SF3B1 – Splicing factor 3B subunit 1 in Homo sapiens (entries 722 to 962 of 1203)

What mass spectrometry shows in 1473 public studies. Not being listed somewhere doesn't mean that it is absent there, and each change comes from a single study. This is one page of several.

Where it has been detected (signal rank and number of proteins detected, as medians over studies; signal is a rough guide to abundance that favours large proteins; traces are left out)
* microglia: no. 1600 of 7200 (1 study)
* intracellular in epithelial cells (Pseudomonas aeruginosa with Homo sapiens): no. 1200 of 4200 (1 study)
* EBC-1 cells: no. 1300 of 5000 (2 studies, 1000 to 1700)
* H292 cells: no. 790 of 1700 (1 study)
* kidney: no. 1200 of 3900 (5 studies, 450 to 1700)
* heart left ventricle: no. 1600 of 6800 (2 studies, 1200 to 2000)
* QH cells: no. 1200 of 3500 (1 study)
* skin organoid epidermis: no. 1600 of 7100 (1 study)
* mural thrombus: no. 810 of 1700 (1 study)
* skull: no. 1300 of 4200 (2 studies, 1200 to 1300)
* bone marrow mesenchymal progenitor cells: no. 1200 of 3500 (1 study)
* pancreatic ductal adenocarcinoma cells: no. 750 of 1400 (1 study)
* SGBS preadipocytes: no. 1000 of 2600 (1 study)
* glomeruli: no. 1300 of 4000 (2 studies, 1000 to 1500)
* jejunal mucosa: no. 1600 of 6400 (1 study)
* choroid plexus organoids: no. 1600 of 6300 (1 study)
* jejunal enterocytes: no. 1600 of 6200 (1 study)
* kidney tubules: no. 1400 of 5000 (1 study)
* gastric tumor tissue: no. 790 of 1500 (1 study)
* white matter: no. 1700 of 6900 (1 study)
* testicular peritubular cells: no. 1000 of 2600 (2 studies, 770 to 1300)
* HCA2 fibroblasts: no. 920 of 2000 (1 study)
* adrenal gland: no. 1600 of 6300 (3 studies, 1500 to 1800)
* lung alveoli: no. 850 of 1700 (1 study)
* thyroid: no. 950 of 2100 (2 studies, 680 to 1200)
* skull bone marrow: no. 1400 of 4300 (1 study)
* olfactory mucosa: no. 1200 of 3300 (1 study)
* thoracic aorta: no. 1800 of 6800 (1 study)
* menstrual blood-derived mesenchymal stem cells: no. 770 of 1300 (1 study)
* primary hepatocytes: no. 1600 of 5400 (2 studies, 1500 to 1700)
* CA1 region of hippocampus: no. 1600 of 5300 (1 study)
* proximal colon: no. 870 of 1600 (1 study)
* skeletal muscle fibers: no. 1100 of 2400 (1 study)
* brain: no. 1500 of 4500 (4 studies, 870 to 2000)
* perirhinal cortex: no. 1600 of 4900 (1 study)
* glomerulus: no. 960 of 1900 (3 studies, 910 to 2000)
* fibroblastic foci: no. 1000 of 2000 (2 studies, 800 to 1200)
* entorhinal cortex: no. 1600 of 4800 (1 study)
* IMR-90 cells: no. 2000 of 7500 (1 study)
* mitral valve: no. 1200 of 3000 (1 study)
* gingival epithelial cells: no. 770 of 1100 (1 study)
* distal colon: no. 900 of 1600 (1 study)
* mature scar: no. 870 of 1400 (1 study)
* urinary bladder: no. 1600 of 4600 (1 study)
* heart: no. 1400 of 3600 (2 studies, 400 to 2400)
* anterior lens capsule: no. 1700 of 5500 (1 study)
* prostate: no. 1200 of 2500 (3 studies, 770 to 1300)
* lung airway cells: no. 920 of 1500 (1 study)
* hepatocyte spheroids: no. 1400 of 3200 (3 studies, 890 to 1400)
* cytotrophoblast progenitor cells: no. 1300 of 2900 (1 study)
* iPSC-derived midbrain dopaminergic neurons: no. 2000 of 6800 (2 studies, 1600 to 2500)
* gingival crevicular fluid (Homo sapiens with microbial community): no. 1200 of 2500 (1 study)
* cardiac fibroblasts: no. 1400 of 3200 (2 studies, 720 to 2100)
* HCC1937 cells: no. 1600 of 4100 (1 study)
* PANC-1 and stellate cell co-culture: no. 1200 of 2200 (1 study)
* dorsolateral prefrontal cortex: no. 1300 of 2800 (1 study)
* terminal ileum: no. 980 of 1500 (1 study)
* liver microtissues: no. 920 of 1300 (1 study)
* sputum: no. 1300 of 2600 (1 study)
* MDA-MB-415 cells: no. 1600 of 4000 (1 study)
* appendix: no. 1100 of 2000 (1 study)
* right atrium: no. 1900 of 5200 (2 studies, 1500 to 2200)
* tumor interstitial fluid: no. 1200 of 2200 (1 study)
* circulating osteoprogenitor cells: no. 1400 of 2900 (1 study)
* carotid atherosclerotic plaque: no. 1700 of 4400 (1 study)
* gastric tumor stroma: no. 1000 of 1500 (1 study)
* myotubes: no. 1300 of 2500 (3 studies, 1100 to 1600)
* cerebral cortex: no. 2000 of 5500 (4 studies, 1900 to 2300)
* placenta: no. 1200 of 2100 (2 studies, 1000 to 1500)
* HepaRG cells: no. 1300 of 2300 (2 studies, 1000 to 1600)
* visceral adipose tissue: no. 1400 of 2400 (2 studies, 1300 to 1500)
* left ventricle: no. 2100 of 5600 (4 studies, 1800 to 2600)
* lymph node: no. 1300 of 2000 (1 study)
* colon submucosa/wall: no. 1600 of 3000 (1 study)
* adipocytes: no. 1800 of 3700 (2 studies, 960 to 2600)
* stratum corneum: no. 1800 of 3500 (1 study)
* left atrium: no. 2200 of 5300 (1 study)
* BJ fibroblasts: no. 1500 of 2500 (1 study)
* trigeminal ganglion: no. 1500 of 2300 (1 study)
* temporal cortex: no. 2200 of 4800 (2 studies, 1700 to 2700)
* frontal cortex: no. 1900 of 3700 (3 studies, 1700 to 2200)
* uterine fluid: no. 1600 of 2400 (1 study)
* meninges: no. 1700 of 2800 (2 studies, 1700 to 1800)
* interventricular septum: no. 2500 of 5400 (1 study)
* occipital cortex: no. 2100 of 3800 (1 study)
* MKN45 cells: no. 1700 of 2400 (1 study)
* skeletal muscle: no. 2200 of 4200 (3 studies, 1500 to 2300)
* high-grade glioma: no. 2000 of 3500 (2 studies, 1500 to 2500)
* soleus muscle: no. 2400 of 4700 (2 studies, 2100 to 2700)
* subcutaneous adipose tissue: no. 2200 of 3900 (3 studies, 1400 to 2500)
* rectal cancer: no. 2200 of 4000 (1 study)
* premotor cortex: no. 2200 of 3700 (1 study)
* muscle-tendon tissue: no. 2000 of 3000 (1 study)
* olfactory bulb: no. 2100 of 3300 (1 study)
* myocardium: no. 2000 of 2800 (1 study)
* femoral artery: no. 2300 of 3600 (1 study)
* hippocampus: no. 2400 of 4200 (3 studies, 1800 to 2700)
* substantia nigra: no. 2700 of 5000 (2 studies, 2300 to 3100)
* right atrial appendage: no. 2500 of 3900 (1 study)
* temporal lobe: no. 2500 of 3800 (1 study)
* parietal cortex: no. 2500 of 3700 (1 study)
* aortic valve: no. 2600 of 3800 (1 study)
* 2-cell embryo: no. 4000 of 6100 (1 study)
* sperm: no. 4100 of 6300 (2 studies, 2800 to 5500)

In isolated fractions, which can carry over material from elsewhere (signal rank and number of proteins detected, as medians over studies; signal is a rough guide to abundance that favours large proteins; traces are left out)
* RPE1 cells, chromatin: no. 18 of 4600 (1 study)
* Huh7 cells, nucleus: no. 49 of 4200 (1 study)
* fibroblasts, nucleus (Homo sapiens with Murine respirovirus): no. 72 of 6600 (1 study)
* pancreatic cancer cell lines, nucleus: no. 48 of 2800 (1 study)
* fibroblasts, nucleus: no. 79 of 6600 (1 study)
* KBM-7 cells, chromatin: no. 64 of 3200 (1 study)
* HL-60 cells, nucleus: no. 43 of 1300 (1 study)
* HEK293 cells, chromatin: no. 88 of 4500 (1 study)
* HCT116 cells, nucleus: no. 78 of 3100 (4 studies, 29 to 140)
* U2OS cells, chromatin: no. 86 of 3600 (2 studies, 49 to 120)
* HAP1 cells, nucleus: no. 71 of 2400 (1 study)
* colorectal cancer cell lines, culture medium: no. 100 of 4100 (1 study)
* fetal cortex cerebroids, insoluble extracellular matrix fraction: no. 82 of 2500 (1 study)
* metastatic melanoma tissue, extracellular vesicles: no. 130 of 6000 (1 study)
* PNT2 cells, membranes: no. 95 of 3000 (1 study)
* REH cells, nucleus: no. 65 of 1400 (1 study)
* HEK293F cells, nucleus: no. 130 of 5100 (1 study)
* HEK293T cells, microsomes: no. 150 of 6400 (1 study)
* Jurkat cells, nucleus: no. 90 of 1900 (1 study)
* K562 cells, NP-40-soluble fraction: no. 150 of 5400 (1 study)
* lung cancer cell lines, culture medium: no. 140 of 4100 (1 study)
* foreskin fibroblasts, nucleus: no. 150 of 4500 (1 study)
* HEK293T cells, FUS droplets: no. 110 of 2400 (1 study)
* PC-3 cells, membranes: no. 160 of 4600 (1 study)
* U2OS cells, microtubule-enriched residue: no. 130 of 2800 (1 study)
* Huh7 cells, cytoplasm: no. 190 of 5700 (1 study)
* HCT116 cells, membranes: no. 130 of 2400 (1 study)
* HEK293 cells, Sarkosyl-soluble fraction: no. 170 of 3300 (1 study)
* naive pluripotent stem cells, chromatin: no. 220 of 5600 (1 study)
* rhabdomyosarcoma cells, membranes: no. 200 of 4500 (1 study)
* ARH-77 cells, cell surface: no. 150 of 2500 (1 study)
* KOPN-8 cells, cell surface: no. 140 of 2100 (1 study)
* HEK293 cells, polysome fractions 11-20: no. 150 of 2300 (1 study)
* cancer-associated fibroblasts, culture medium: no. 200 of 4100 (1 study)
* pancreatic cancer cell lines, cell surface: no. 200 of 3600 (1 study)
* BV-173 cells, cell surface: no. 170 of 2500 (1 study)
* keratinocytes, integrin adhesion complexes: no. 140 of 1500 (1 study)
* pancreatic cancer cell lines, culture medium: no. 200 of 2900 (2 studies, 94 to 300)
* HCT116 cells, cytoplasm: no. 210 of 3200 (1 study)
* SU-DHL-5 cells, chromatin: no. 220 of 3400 (1 study)
* RPMI 8226 cells, cell surface: no. 200 of 2900 (2 studies, 140 to 270)
* BEL-1 cells, cell surface: no. 180 of 2300 (1 study)
* HEK293 cells, soluble fraction: no. 250 of 4300 (1 study)
* U2OS cells, nucleus: no. 200 of 2300 (2 studies, 81 to 310)
* RS4;11 cells, cell surface: no. 210 of 2600 (1 study)
* DiFi cells, extracellular nanoparticles: no. 150 of 1300 (1 study)
* EBV B lymphoblastoid cells, cell surface: no. 210 of 2700 (1 study)
* primary NK cells, extracellular vesicles: no. 170 of 1700 (1 study)
* HEK293 cells, nucleoplasm: no. 250 of 3700 (2 studies, 240 to 270)
* fetal cortex cerebroids, soluble ECM fraction: no. 220 of 2800 (1 study)
* AMO-1 cells, cell surface: no. 220 of 2600 (3 studies, 110 to 300)
* HEK293 cells, polysome fractions 9-10: no. 230 of 2900 (1 study)
* kidney organoids, cellular fraction: no. 300 of 4100 (1 study)
* H1299 cells, nuclear inclusions: no. 270 of 3300 (1 study)
* REH cells, cell surface: no. 230 of 2300 (1 study)
* BEAS-2B cells, nucleus: no. 290 of 3600 (1 study)
* MIA PaCa-2 cells, membranes: no. 230 of 2300 (1 study)
* iPSC-derived cardiac fibroblast matrix, decellularized extracellular matrix: no. 390 of 5700 (1 study)
* MDA-MB-231 cells, nucleus: no. 350 of 4600 (1 study)
* SUP-B15 cells, cell surface: no. 250 of 2300 (1 study)
* K562 cells, extracellular vesicles: no. 220 of 1700 (2 studies, 130 to 300)
* LNCaP cells, extracellular vesicles: no. 330 of 3800 (1 study)
* HEK293 cells, culture medium: no. 270 of 2500 (1 study)
* L363 cells, cell surface: no. 300 of 3000 (1 study)
* MIHA cells, extracellular vesicles: no. 240 of 1800 (1 study)
* RT4 cells, amyloid fraction: no. 200 of 1300 (1 study)
* HEK293 cells, cytosol: no. 270 of 2200 (2 studies, 120 to 410)
* coronary artery endothelial cells, nucleus: no. 190 of 1200 (1 study)
* SK-BR-3 cells, membranes: no. 290 of 2500 (1 study)
* kidney organoids, extracellular matrix: no. 350 of 3500 (1 study)
* TOM-1 cells, cell surface: no. 280 of 2300 (1 study)
* SEM cells, cell surface: no. 300 of 2400 (1 study)
* HEK293 cells, nucleus: no. 220 of 1200 (1 study)
* cerebral cortex, microvessels: no. 500 of 6100 (1 study)
* iPSC-derived cortical neurons, insoluble fraction: no. 360 of 3200 (1 study)
* C-33 A cells, cytoplasm: no. 310 of 2300 (1 study)
* KU812 cells, RNA-binding proteome: no. 250 of 1400 (1 study)
* HEK293 cells, exported nanoparticle-condensate complexes: no. 360 of 2500 (1 study)
* MM.1S cells, cell surface: no. 390 of 2900 (1 study)
* Jurkat cells, extracellular vesicles: no. 400 of 3100 (2 studies, 140 to 670)
* HCT116 cells, extracellular vesicles: no. 320 of 1800 (1 study)
* trophectoderm stem cells, nanovesicles: no. 340 of 2100 (1 study)
* LoVo cells, extracellular vesicles: no. 330 of 2000 (1 study)
* HNSCC cell lines, culture medium: no. 410 of 3000 (1 study)
* HBEC34-KT cells, culture medium: no. 540 of 5000 (1 study)
* KG-1a cells, SMA-resistant membranes: no. 400 of 2700 (1 study)
* Kelly cells, culture medium: no. 200 of 690 (1 study)
* PC-3 cells, extracellular vesicles: no. 470 of 3600 (1 study)
* MCF-7 cells, extracellular vesicles: no. 370 of 2100 (3 studies, 210 to 510)
* H522 cells, culture medium: no. 280 of 1300 (1 study)
* engineered vascular tissue, ECM-enriched extract (guanidine): no. 710 of 7800 (1 study)
* MDS-L cells, nucleus: no. 400 of 2400 (1 study)
* retina, extracellular vesicles: no. 290 of 1300 (1 study)
* MDA-MB-231 cells, sheddome supernatant: no. 370 of 2100 (1 study)
* MIA PaCa-2 cells, culture medium: no. 410 of 2500 (1 study)
* breast fibroblasts, extracellular vesicles: no. 360 of 1900 (1 study)
* MDA-MB-468 cells, culture medium: no. 410 of 2400 (1 study)
* KM12L4a cells, culture medium: no. 440 of 2700 (1 study)
* BLaER1 cells, chromatin: no. 590 of 4800 (1 study)
* T128 cells, cell surface: no. 450 of 2800 (1 study)
* HT-1197 cells, amyloid fraction: no. 340 of 1500 (1 study)
* hippocampus, RIPA buffer extract: no. 570 of 4200 (1 study)
* LS1034 cells, culture medium: no. 670 of 5700 (1 study)
* Expi293F cells, extracellular vesicles: no. 480 of 2900 (1 study)
* brain microvascular endothelial cells, extracellular vesicles: no. 420 of 2200 (2 studies, 330 to 520)
* MEG-01 cells, secretome: no. 430 of 2300 (1 study)
* AGS cells, extracellular vesicles: no. 340 of 1400 (1 study)
* HD-MB03 cells, nucleus: no. 420 of 2200 (1 study)
* SW480 cells, extracellular vesicles: no. 410 of 2000 (1 study)
* COLO 205 cells, extracellular vesicles: no. 420 of 2100 (1 study)
* BxPC-3 cells, culture medium: no. 470 of 2600 (1 study)
* A549 cells, nucleus: no. 360 of 1500 (1 study)
* HIPEC cells, extracellular vesicles: no. 450 of 2200 (1 study)
* NCCIT cells, membranes: no. 550 of 3400 (1 study)
* HIPEC cells, extracellular vesicles (Homo sapiens with Human betaherpesvirus 5): no. 470 of 2300 (1 study)
* pancreatic cancer stem cells, culture medium: no. 370 of 1400 (1 study)
* NGP cells, plasma membrane: no. 740 of 5500 (1 study)
* Caco-2 cells, membranes: no. 520 of 2600 (1 study)
* HEK293T cells, extracellular vesicles: no. 470 of 2100 (3 studies, 420 to 470)
* JEG-3 cells, extracellular vesicles (Homo sapiens with Zika virus): no. 410 of 1600 (1 study)
* brain microvessels, microvessels: no. 410 of 1600 (1 study)
* SH-SY5Y cells, cell surface: no. 500 of 2300 (1 study)
* 3D bone model, culture medium: no. 490 of 2300 (1 study)
* virions (Zaire ebolavirus with Homo sapiens): no. 610 of 3300 (1 study)
* HCT116 cells, mitochondria: no. 560 of 2700 (1 study)
* JEG-3 cells, extracellular vesicles: no. 440 of 1600 (1 study)
* fibroblasts, organelles: no. 890 of 6700 (1 study)
* fibroblasts, mitochondria: no. 540 of 2300 (1 study)
* MDA-MB-231 cells, culture medium: no. 580 of 2700 (1 study)
* colorectal cancer organoids, culture medium: no. 680 of 3700 (1 study)
* Jurkat cells, SMA-resistant membranes: no. 440 of 1500 (1 study)
* HCT116 cells, culture medium: no. 550 of 2400 (1 study)
* HT-29 cells, extracellular vesicles: no. 550 of 2300 (1 study)
* glioblastoma cells, culture medium: no. 550 of 2300 (2 studies, 550 to 560)
* Caco-2 cells, extracellular vesicles: no. 470 of 1700 (1 study)
* pancreatic ductal adenocarcinoma cells, secretome: no. 640 of 3100 (1 study)
* NCI-H358 cells in decellularized lung scaffold, extracellular matrix extract (Homo sapiens with Rattus norvegicus): no. 640 of 3000 (1 study)